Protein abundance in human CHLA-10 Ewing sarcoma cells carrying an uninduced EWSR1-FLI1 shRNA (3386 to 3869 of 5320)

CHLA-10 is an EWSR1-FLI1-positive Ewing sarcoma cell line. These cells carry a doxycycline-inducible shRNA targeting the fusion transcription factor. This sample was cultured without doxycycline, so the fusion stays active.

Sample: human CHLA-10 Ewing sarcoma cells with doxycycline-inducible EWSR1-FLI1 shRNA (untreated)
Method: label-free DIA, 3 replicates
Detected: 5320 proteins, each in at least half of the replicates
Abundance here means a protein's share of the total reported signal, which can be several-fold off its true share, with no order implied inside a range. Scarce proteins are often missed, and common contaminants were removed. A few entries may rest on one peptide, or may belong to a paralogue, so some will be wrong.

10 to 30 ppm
AAMP
AAR2
ABCA2
ABCC1
ABHD6
ACAA1
ACSS2
ACYP1
ADAMTS4
ADPGK
ADPRH
AFG2A
AGAP3
AGMAT
AGPAT3
AGTRAP
AK6
AKAP13
ALG3
ALG5
ALG9
AMPD3
ANKZF1
AP1S2
ARAF
ARF1
ARFGEF1
ARGLU1
ARHGAP25
ARHGAP30
ARID2
ARL6IP1
ARL6IP6
ARMC8
ATF7IP
ATP1B1
ATP2B3
ATP5F1D
ATP5MJ
ATP6V0A2
BACC1
BAG3
BDH1
BICD2
BOLA2
C11orf98
C2CD5
C5orf22
C9orf78
CACUL1
CADM2
CADPS2
CARD9
CASC3
CASP2
CBL
CBX8
CCDC12
CCDC136
CCDC28A
CCDC88C
CCDC9
CCND1
CD163L1
CDC16
CDC23
CDC42BPA
CDC42BPB
CDIPT
CDK11B
CDK17
CEP41
CGGBP1
CHCHD2
CHD1
CHD1L
CHMP1A
CLTCL1
CNOT11
CNPY2
CNPY3
COA3
COG1
COG2
COG8
COQ3
COQ9
COX20
COX5B
CPNE8
CPQ
CPSF4
CREB1
CREBRF
CRIM1
CTSC
CUX1
DAGLB
DCAF13
DCAF8
DCK
DCUN1D5
DCXR
DDT
DDX31
DDX41
DDX60L
DENND4C
DHRS1
DLGAP4
DNAAF10
DNMT3A
DNPH1
DPM3
DPY19L3
DUOX1
DYNLL2
DYNLT3
EIF1AX
EIF2D
ELOVL5
ELP4
EMC4
EMG1
EMP3
EPHB1
EPHB2
ERG28
ESS2
EXOC2
EXOSC4
F13A1
F9
FAM114A1
FAM120C
FAM76A
FANCD2
FBXL18
FBXW11
FGR
FJX1
FLOT2
FLRT3
FLT1
FLYWCH2
FN3KRP
FNBP4
FRYL
FSAF1
FTL
FTSJ1
FYB1
GALE
GATB
GBP3
GGA3
GGCX
GHDC
GID8
GLA
GLIPR2
GMFB
GNB4
GNPAT
GNPDA2
GOPC
GPC4
GPX8
GRAMD1A
GRK5
GRPEL1
GTF2E2
GUSB
GYG2
HAGH
HDHD3
HEATR6
HIF1AN
HIP1
HLA-A
HYPK
IAH1
IBA57
IFT172
IFT27
IGSF3
IL1RAP
INPP5B
INPPL1
INTS10
INTS14
ISY1
ITGB8
ITPR3
JAM3
KDM2A
KDM4B
KGD4
KHK
KIF15
KIF2C
KIF3A
KIRREL1
KLC4
KLHL22
KRT8
L2HGDH
LAGE3
LAMA2
LAMTOR2
LAMTOR3
LAMTOR4
LARP4
LDAH
LIMD1
LIN7A
LLPH
LRPAP1
LRRC57
LSG1
LYRM7
MAGT1
MALSU1
MAP2K6
MAP4K2
MAPK9
MARK2
MARK3
MBNL1
MBP
MEAK7
MED15
MED20
MED24
MFAP2
MIEN1
MIOS
MLLT1
MMRN2
MORC2
MORF4L1
MPC2
MPI
MRM3
MRPL12
MRPL18
MRPL20
MRPL27
MRPL34
MRPL55
MRPS21
MRPS25
MT-ND4
MTA3
MTMR1
MYCBP2
MYD88
MYO1A
MYO5C
NBAS
NCBP2AS2
NCCRP1
NCOA6
NDUFAF3
NDUFS4
NECTIN2
NEDD8
NEK7
NENF
NEO1
NEU2
NFIX
NFKBIB
NFS1
NFU1
NFYC
NMD3
NME7
NOC3L
NOL11
NOMO2
NOP16
NPC2
NPTN
NRAS
NSD1
NSMCE3
NUBP1
NUMBL
OGFOD1
OPLAH
ORC2
PACS1
PAK1IP1
PARD3B
PARVA
PATL1
PAXX
PCSK6
PDCL
PDE6D
PDHX
PEX14
PFDN5
PFKFB3
PHOSPHO1
PI4K2A
PI4KB
PIBF1
PIGU
PIK3R4
PLCH1
PLCH2
PLEK
PLIN1
PLXDC2
PLXNA2
PML
POLR1E
POLR3B
POLR3C
POP4
POP7
PPIL3
PPP2R1B
PPP4R3B
PRCC
PREPL
PRKACG
PRKAR1B
PRKCD
PRKCI
PRND
PRNP
PRPF39
PRRC2B
PTGFRN
PTPRE
PTPRS
PXN
PYCR2
PYCR3
RAB11FIP1
RAB24
RAB2B
RAB3IP
RAB4A
RAI14
RALBP1
RASA1
RBM20
RBM27
RBMXL1
RBPJ
RCL1
RCN1
RCN3
RDH13
REEP5
RELCH
RIDA
RNASEH2A
RNF113A
RNF123
RNF126
RPP40
RPS6KA4
RPS6KB1
RRP15
RWDD1
RWDD4
SAMD4B
SCAF11
SCAF8
SCARB1
SCML2
SCN7A
SCO1
SDE2
SEC11C
SFSWAP
SGPL1
SH3BGRL
SIRT2
SLC25A10
SLC25A20
SLC2A13
SLC30A7
SLC35E1
SLC5A6
SLX9
SMARCAD1
SMARCD2
SMG1
SMG9
SMN1
SMPD4
SNRNP27
SNX4
SPATA16
SPC25
SPG21
SPIN1
SPNS1
SRC
SRGAP2
SSBP3
STARD3NL
STAT5B
STAU2
STK38
STX4
SUGP1
SURF6
SVIL
SYNRG
SYTL1
TAF5
TAMM41
TEX2
TEX264
TIMELESS
TIMM13
TKFC
TMCO1
TMEM11
TMEM192
TMEM245
TMTC3
TOLLIP
TOM1
TOR1A
TOR1AIP2
TPRKB
TRAFD1
TRIM16
TRIM2
TRIM21
TSEN15
TTC14
TTC27
TTC28
TUBGCP2
TUSC3
TXNDC12
UBAP2
UBE2D3
UBE2G1
UBE2Q1
UBL4A
UBN2
UBXN4
UCK2
URB2
USP16
USP34
VCPIP1
VKORC1L1
VMP1
VPS11
VPS28
VPS33B
VPS50
VPS51
VPS52
VPS53
WARS2
WASF2
WDFY4
WDR4
WDR46
WDR47
WDR74
WDR91
YY1
ZBED1
ZCCHC8
ZFYVE1
ZMIZ1
ZMYM4
ZNF330
ZNF579
ZNF622

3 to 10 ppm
CAV2